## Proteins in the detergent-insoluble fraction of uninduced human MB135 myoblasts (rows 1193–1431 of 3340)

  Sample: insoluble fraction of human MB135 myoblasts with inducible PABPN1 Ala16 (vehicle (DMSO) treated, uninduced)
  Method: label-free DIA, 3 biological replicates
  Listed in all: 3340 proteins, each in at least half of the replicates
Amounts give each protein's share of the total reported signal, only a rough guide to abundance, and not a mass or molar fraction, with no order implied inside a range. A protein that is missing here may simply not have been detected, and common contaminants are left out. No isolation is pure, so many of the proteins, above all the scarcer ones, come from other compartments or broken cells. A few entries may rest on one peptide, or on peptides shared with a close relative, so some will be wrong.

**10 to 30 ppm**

| gene name | protein name | known location |
| --- | --- | --- |
| AAAS | Aladin | nucleus and nuclear pore complex |
| ABLIM3 | Actin-binding LIM protein 3 | cytoplasm |
| ACSL4/ACSL3 | Long-chain-fatty-acid--CoA ligase 4 | mitochondrion and peroxisome |
| ADAMTSL1 | ADAMTS-like protein 1 | secreted and extracellular space |
| ALDH1B1 | Aldehyde dehydrogenase X, mitochondrial | mitochondrion |
| ANP32A | Acidic leucine-rich nuclear phosphoprotein 32 family member A | nucleus and cytoplasm |
| ANP32B | Acidic leucine-rich nuclear phosphoprotein 32 family member B | nucleus and cytoplasm |
| ARPC3 | Actin-related protein 2/3 complex subunit 3 | cytoplasm and cytoskeleton |
| ATAD1 | Outer mitochondrial transmembrane helix translocase | mitochondrion and peroxisome |
| ATP1A1 | Sodium/potassium-transporting ATPase subunit alpha-1 | cell membrane and basolateral cell membrane |
| ATP2B1/ATP2B4 | Plasma membrane calcium-transporting ATPase 1 | cell membrane and basolateral cell membrane |
| ATP5MF | ATP synthase F(0) complex subunit f, mitochondrial | mitochondrion |
| ATP5PB | ATP synthase peripheral stalk subunit b, mitochondrial | mitochondrion |
| ATP6V0A1 | V-type proton ATPase 116 kDa subunit a 1 | cytoplasmic vesicle and clathrin-coated vesicle membrane |
| ATP6V0D1 | V-type proton ATPase subunit d 1 | membrane and lysosome |
| ATP6V1E1 | V-type proton ATPase subunit E 1 | apical cell membrane and cytoplasmic vesicle |
| BASP1 | Brain acid soluble protein 1 | cell membrane and cell projection |
| BCAP31 | B-cell receptor-associated protein 31 | endoplasmic reticulum |
| BST1 | ADP-ribosyl cyclase/cyclic ADP-ribose hydrolase 2 | cell membrane |
| C19orf47 | Uncharacterized protein C19orf47 |  |
| CALM1/CALM2/CALM3 | Calmodulin-1 | cytoplasm and cytoskeleton |
| CAPN2 | Calpain-2 catalytic subunit | cytoplasm and cell membrane |
| CBX7 | Chromobox protein homolog 7 | nucleus |
| CCDC12 | Coiled-coil domain-containing protein 12 |  |
| CCR9 | C-C chemokine receptor type 9 | cell membrane |
| CCT5 | T-complex protein 1 subunit epsilon | cytoplasm and cytoskeleton |
| CD63 | CD63 antigen | cell membrane and lysosome |
| CDC73 | Parafibromin | nucleus |
| CDCA5 | Sororin | nucleus and chromosome |
| CDYL | Chromodomain Y-like protein | nucleus and chromosome |
| CENPH | Centromere protein H | nucleus and chromosome |
| CENPU | Centromere protein U | cytoplasm and nucleus |
| CEP43 | Centrosomal protein 43 | cytoplasm and cytoskeleton |
| CEP44 | Centrosomal protein of 44 kDa | cytoplasm and cytoskeleton |
| CEP57 | Centrosomal protein of 57 kDa | nucleus and cytoplasm |
| CHAF1A | Chromatin assembly factor 1 subunit A | nucleus |
| CHCHD6 | MICOS complex subunit MIC25 | mitochondrion |
| CMTR1 | Cap-specific mRNA (nucleoside-2'-O-)-methyltransferase 1 | nucleus |
| COIL | Coilin | nucleus and cajal body |
| COPB1 | Coatomer subunit beta | cytoplasm and Golgi |
| CORO1B | Coronin-1B | cytoplasm and cytoskeleton |
| CPM | Carboxypeptidase M | cell membrane |
| CPSF2 | Cleavage and polyadenylation specificity factor subunit 2 | nucleus |
| CROCC | Rootletin | cytoplasm and cytoskeleton |
| CSTF2/CSTF2T | Cleavage stimulation factor subunit 2 | nucleus |
| CTBP2 | C-terminal-binding protein 2 | nucleus and synapse |
| CTNNB1 | Catenin beta-1 | cytoplasm and nucleus |
| CTNND1 | Catenin delta-1 | cell junction and adherens junction |
| CWC15 | Spliceosome-associated protein CWC15 homolog | nucleus |
| CXXC5 | CXXC-type zinc finger protein 5 | nucleus and cytoplasm |
| DCPS | m7GpppX diphosphatase | cytoplasm and nucleus |
| DDX11 | ATP-dependent DNA helicase DDX11 | nucleus and nucleolus |
| DDX31 | ATP-dependent DNA helicase DDX31 | nucleus and nucleolus |
| DDX46 | Probable ATP-dependent RNA helicase DDX46 | nucleus and cajal body |
| DHX37 | Probable ATP-dependent RNA helicase DHX37 | nucleus and nucleolus |
| DHX8 | ATP-dependent RNA helicase DHX8 | nucleus |
| DMAP1 | DNA methyltransferase 1-associated protein 1 | nucleus and cytoplasm |
| DNAJC11 | DnaJ homolog subfamily C member 11 | mitochondrion |
| DPYSL2 | Dihydropyrimidinase-related protein 2 | cytoplasm and cytosol |
| DRAP1 | Dr1-associated corepressor | nucleus |
| EEF1B2 | Elongation factor 1-beta |  |
| EEF1D | Elongation factor 1-delta | nucleus |
| EIF2S2 | Eukaryotic translation initiation factor 2 subunit 2 | cytoplasm and cytosol |
| EIF2S3 | Eukaryotic translation initiation factor 2 subunit 3 | cytoplasm and cytosol |
| EIF3A | Eukaryotic translation initiation factor 3 subunit A | cytoplasm |
| EIF3D | Eukaryotic translation initiation factor 3 subunit D | cytoplasm |
| EIF3E | Eukaryotic translation initiation factor 3 subunit E | cytoplasm and nucleus |
| EIF3I | Eukaryotic translation initiation factor 3 subunit I | cytoplasm |
| EIF4G1 | Eukaryotic translation initiation factor 4 gamma 1 | cytoplasm and nucleus |
| EIF5A | Eukaryotic translation initiation factor 5A-1 | cytoplasm and nucleus |
| ELAVL2/ELAVL1 | ELAV-like protein 2 |  |
| EPRS1 | Bifunctional glutamate/proline--tRNA ligase | cytoplasm and cytosol |
| ERLIN1/ERLIN2 | Erlin-1 | endoplasmic reticulum |
| ESF1 | ESF1 homolog | nucleus and nucleolus |
| ESYT2 | Extended synaptotagmin-2 | cell membrane and endoplasmic reticulum |
| ETFA | Electron transfer flavoprotein subunit alpha, mitochondrial | mitochondrion |
| EXOSC10 | Exosome complex component 10 | cytoplasm and nucleus |
| EXOSC2 | Exosome complex component RRP4 | cytoplasm and nucleus |
| EXOSC6 | Exosome complex component MTR3 | cytoplasm and nucleus |
| EXOSC7 | Exosome complex component RRP42 | nucleus and nucleolus |
| EXOSC8 | Exosome complex component RRP43 | cytoplasm and nucleus |
| EXOSC9 | Exosome complex component RRP45 | cytoplasm and nucleus |
| F13A1 | Coagulation factor XIII A chain | cytoplasm and secreted |
| FAM120A | Constitutive coactivator of PPAR-gamma-like protein 1 | cytoplasm and cell membrane |
| FAM185A | Protein FAM185A |  |
| FAM98A | Protein FAM98A |  |
| FH | Fumarate hydratase, mitochondrial | mitochondrion and cytoplasm |
| FIP1L1 | Pre-mRNA 3'-end-processing factor FIP1 | nucleus |
| FKBP3 | Peptidyl-prolyl cis-trans isomerase FKBP3 | nucleus |
| FLII | Protein flightless-1 homolog | nucleus and cytoplasm |
| FOSL1 | Fos-related antigen 1 | nucleus |
| FSCN1 | Fascin | cytoplasm and cytosol |
| FUBP1 | Far upstream element-binding protein 1 | nucleus |
| GDI1 | Rab GDP dissociation inhibitor alpha | cytoplasm and Golgi |
| GET3 | ATPase GET3 | cytoplasm and endoplasmic reticulum |
| GGH | Gamma-glutamyl hydrolase | secreted and extracellular space |
| GLG1 | Golgi apparatus protein 1 | Golgi and cytoplasm |
| GNA11/GNAQ | Guanine nucleotide-binding protein subunit alpha-11 | cell membrane and cytoplasm |
| GPX8 | Probable glutathione peroxidase 8 | membrane |
| GSTK1 | Glutathione S-transferase kappa 1 | peroxisome |
| GSTP1 | Glutathione S-transferase P | cytoplasm and mitochondrion |
| HSD17B10 | 3-hydroxyacyl-CoA dehydrogenase type-2 | mitochondrion |
| HSPA4 | Heat shock 70 kDa protein 4 | cytoplasm |
| HTATSF1 | 17S U2 SnRNP complex component HTATSF1 | nucleus and chromosome |
| HYOU1 | Hypoxia up-regulated protein 1 | endoplasmic reticulum |
| IFRD2 | Interferon-related developmental regulator 2 |  |
| ILK | Scaffold protein ILK | cell junction and focal adhesion |
| IVD | Isovaleryl-CoA dehydrogenase, mitochondrial | mitochondrion |
| KCTD12 | BTB/POZ domain-containing protein KCTD12 | presynaptic cell membrane and postsynaptic cell membrane |
| KDM1A | Lysine-specific histone demethylase 1A | nucleus and chromosome |
| LGALS8 | Galectin-8 | cytoplasmic vesicle and cytoplasm |
| LIG3 | DNA ligase 3 | mitochondrion and nucleus |
| LIMS1 | LIM and senescent cell antigen-like-containing domain protein 1 | cell junction and focal adhesion |
| LONP1 | Lon protease homolog, mitochondrial | mitochondrion |
| LSM2 | U6 snRNA-associated Sm-like protein LSm2 | nucleus |
| LSM3 | U6 snRNA-associated Sm-like protein LSm3 | nucleus |
| LUC7L2 | Putative RNA-binding protein Luc7-like 2 | nucleus and nucleoplasm |
| MAN2C1 | Alpha-mannosidase 2C1 | cytoplasm |
| MANF | Mesencephalic astrocyte-derived neurotrophic factor | secreted and endoplasmic reticulum |
| MDC1 | Mediator of DNA damage checkpoint protein 1 | nucleus and chromosome |
| MEN1 | Menin | nucleus |
| MLF2 | Myeloid leukemia factor 2 | cytoplasm and nucleus |
| MTA3 | Metastasis-associated protein MTA3 | nucleus and cytoplasm |
| MXRA5 | Matrix-remodeling-associated protein 5 | secreted |
| MYH10 | Myosin-10 | cell projection and lamellipodium |
| NACA | Nascent polypeptide-associated complex subunit alpha, muscle-specific form | cytoplasm and nucleus |
| NCEH1 | Neutral cholesterol ester hydrolase 1 | cell membrane and microsome |
| NDUFA11 | NADH dehydrogenase [ubiquinone] 1 alpha subcomplex subunit 11 | mitochondrion |
| NDUFA4 | Cytochrome c oxidase subunit NDUFA4 | mitochondrion |
| NDUFA9 | NADH dehydrogenase [ubiquinone] 1 alpha subcomplex subunit 9, mitochondrial | mitochondrion |
| NDUFS1 | NADH-ubiquinone oxidoreductase 75 kDa subunit, mitochondrial | mitochondrion |
| NDUFS2 | NADH dehydrogenase [ubiquinone] iron-sulfur protein 2, mitochondrial | mitochondrion |
| NID2 | Nidogen-2 | secreted and extracellular space |
| NLE1 | Notchless protein homolog 1 | nucleus and nucleolus |
| NRM | Nurim | nucleus |
| NSL1 | Kinetochore-associated protein NSL1 homolog | nucleus and chromosome |
| NSMCE1 | Non-structural maintenance of chromosomes element 1 homolog | nucleus and chromosome |
| NUDT21 | Cleavage and polyadenylation specificity factor subunit 5 | nucleus and cytoplasm |
| NUP37 | Nucleoporin Nup37 | chromosome and centromere |
| NUP85 | Nuclear pore complex protein Nup85 | nucleus and nuclear pore complex |
| NVL | Nuclear valosin-containing protein-like | nucleus and nucleoplasm |
| OCC1 | Overexpressed in colon carcinoma 1 protein |  |
| OLA1 | Obg-like ATPase 1 | cytoplasm and nucleus |
| OXSR1 | Serine/threonine-protein kinase OSR1 | cytoplasm |
| P3H1 | Prolyl 3-hydroxylase 1 | endoplasmic reticulum and secreted |
| PA2G4 | Proliferation-associated protein 2G4 | cytoplasm and nucleus |
| PALMD | Palmdelphin | cytoplasm and cell projection |
| PAWR | PRKC apoptosis WT1 regulator protein | cytoplasm and nucleus |
| PBRM1 | Protein polybromo-1 | nucleus |
| PCMT1 | Protein-L-isoaspartate(D-aspartate) O-methyltransferase | cytoplasm and cytosol |
| PDHA1 | Pyruvate dehydrogenase E1 component subunit alpha, somatic form, mitochondrial | mitochondrion |
| PDHB | Pyruvate dehydrogenase E1 component subunit beta, mitochondrial | mitochondrion |
| PEAK1 | Inactive tyrosine-protein kinase PEAK1 | cytoplasm and cytoskeleton |
| PF4/PF4V1 | Platelet factor 4 | secreted |
| PFKL/PFKP | ATP-dependent 6-phosphofructokinase, liver type | cytoplasm |
| PFN2 | Profilin-2 | cytoplasm and cytoskeleton |
| PGAM5 | Serine/threonine-protein phosphatase PGAM5, mitochondrial | mitochondrion |
| PHC2 | Polyhomeotic-like protein 2 | nucleus |
| PLBD2 | Putative phospholipase B-like 2 | lysosome |
| PLS3 | Plastin-3 | cytoplasm |
| PMPCA | Mitochondrial-processing peptidase subunit alpha | mitochondrion |
| POLR1E | DNA-directed RNA polymerase I subunit RPA49 | nucleus and nucleolus |
| PPIG | Peptidyl-prolyl cis-trans isomerase G | nucleus |
| PPIL3 | Peptidyl-prolyl cis-trans isomerase-like 3 |  |
| PQBP1 | Polyglutamine-binding protein 1 | nucleus and cytoplasmic granule |
| PRKRA | Interferon-inducible double-stranded RNA-dependent protein kinase activator A | cytoplasm and perinuclear region |
| PRPF31 | U4/U6 small nuclear ribonucleoprotein Prp31 | nucleus and cajal body |
| PSMA1 | Proteasome subunit alpha type-1 | cytoplasm and nucleus |
| PSMA3 | Proteasome subunit alpha type-3 | cytoplasm and nucleus |
| PSMA4 | Proteasome subunit alpha type-4 | cytoplasm and nucleus |
| PSMD1 | 26S proteasome non-ATPase regulatory subunit 1 |  |
| PSMD12 | 26S proteasome non-ATPase regulatory subunit 12 |  |
| PSMD2 | 26S proteasome non-ATPase regulatory subunit 2 |  |
| PSMD4 | 26S proteasome non-ATPase regulatory subunit 4 |  |
| PSME1 | Proteasome activator complex subunit 1 |  |
| PSPC1 | Paraspeckle component 1 | nucleus and nucleolus |
| PTPN1 | Tyrosine-protein phosphatase non-receptor type 1 | endoplasmic reticulum |
| PURA | Transcriptional activator protein Pur-alpha | nucleus |
| RAB35 | Ras-related protein Rab-35 | cell membrane and membrane |
| RAI1 | Retinoic acid-induced protein 1 | cytoplasm and nucleus |
| RAI14 | Ankycorbin | cytoplasm and cytoskeleton |
| RBBP5 | Retinoblastoma-binding protein 5 | nucleus |
| RBM15B | Putative RNA-binding protein 15B | nucleus and nucleoplasm |
| REXO4 | RNA exonuclease 4 | nucleus and nucleolus |
| RFC2 | Replication factor C subunit 2 | nucleus |
| RFTN1 | Raftlin | cell membrane and cytoplasm |
| RNF6 | E3 ubiquitin-protein ligase RNF6 | nucleus and cytoplasm |
| RPL34 | Large ribosomal subunit protein eL34 | cytoplasm and cytosol |
| RPLP1 | Large ribosomal subunit protein P1 |  |
| RPS20 | Small ribosomal subunit protein uS10 | cytoplasm |
| RRM2 | Ribonucleoside-diphosphate reductase subunit M2 | cytoplasm and nucleus |
| RRP36 | Ribosomal RNA processing protein 36 homolog | nucleus and nucleolus |
| SCAF1 | Splicing factor, arginine/serine-rich 19 | nucleus |
| SCAI | Protein SCAI | membrane and nucleus |
| SEC61B | Protein transport protein Sec61 subunit beta | endoplasmic reticulum |
| SEH1L | Nucleoporin SEH1 | chromosome and centromere |
| SEPTIN9 | Septin-9 | cytoplasm and cytoskeleton |
| SH3GL1 | Endophilin-A2 | cytoplasm and early endosome membrane |
| SLC25A24 | Mitochondrial adenyl nucleotide antiporter SLC25A24 | mitochondrion |
| SLX9 | Ribosome biogenesis protein SLX9 homolog | nucleus and nucleolus |
| SMPD4 | Sphingomyelin phosphodiesterase 4 | endoplasmic reticulum and Golgi |
| SNTB2 | Beta-2-syntrophin | membrane and cytoplasmic vesicle |
| SP3 | Transcription factor Sp3 | nucleus and pml body |
| SPIN2A/SPIN2B | Spindlin-2A | nucleus |
| SRPX | Sushi repeat-containing protein SRPX | cell surface |
| SRSF5 | Serine/arginine-rich splicing factor 5 | nucleus |
| SSB | Lupus La protein | nucleus |
| STAT2 | Signal transducer and activator of transcription 2 | cytoplasm and nucleus |
| STAU1 | Double-stranded RNA-binding protein Staufen homolog 1 | cytoplasm and rough endoplasmic reticulum |
| STIP1 | Stress-induced-phosphoprotein 1 | cytoplasm and nucleus |
| SURF4 | Surfeit locus protein 4 | endoplasmic reticulum and Golgi |
| SUV39H2 | Histone-lysine N-methyltransferase SUV39H2 | nucleus and chromosome |
| SUZ12 | Polycomb protein SUZ12 | nucleus |
| TASOR | Protein TASOR | nucleus and chromosome |
| TIMP1 | Metalloproteinase inhibitor 1 | secreted |
| TKT | Transketolase |  |
| TMX1 | Thioredoxin-related transmembrane protein 1 | endoplasmic reticulum and mitochondrion |
| TNNT2 | Troponin T, cardiac muscle |  |
| TNS3 | Tensin-3 | cell junction and focal adhesion |
| TOMM40 | Mitochondrial import receptor subunit TOM40 homolog | mitochondrion |
| TOR1AIP1 | Torsin-1A-interacting protein 1 | nucleus |
| TST | Thiosulfate sulfurtransferase | mitochondrion |
| TXNL1 | Thioredoxin-like protein 1 | cytoplasm and nucleus |
| UBE2N | Ubiquitin-conjugating enzyme E2 N | nucleus and cytoplasm |
| UQCRC1 | Cytochrome b-c1 complex subunit 1, mitochondrial | mitochondrion |
| USP36 | Ubiquitin carboxyl-terminal hydrolase 36 | nucleus and nucleolus |
| USP39 | Ubiquitin carboxyl-terminal hydrolase 39 | nucleus |
| USP7 | Ubiquitin carboxyl-terminal hydrolase 7 | nucleus and cytoplasm |
| UTP23 | rRNA-processing protein UTP23 homolog | nucleus and nucleolus |
| VAMP2/VAMP3 | Vesicle-associated membrane protein 2 | cytoplasmic vesicle and secretory vesicle |
| WDR5 | WD repeat-containing protein 5 | nucleus |
| WIZ | Protein Wiz | nucleus |
| XPO1 | Exportin-1 | cytoplasm and nucleus |
| XRCC1 | DNA repair protein XRCC1 | nucleus and chromosome |
| ZC3H11A | Zinc finger CCCH domain-containing protein 11A | nucleus |
| ZNF280C | Zinc finger protein 280C | nucleus |
| ZNF280D | Zinc finger protein 280D | nucleus |
| ZNF326 | DBIRD complex subunit ZNF326 | nucleus |
| ZNF638 | Zinc finger protein 638 | nucleus |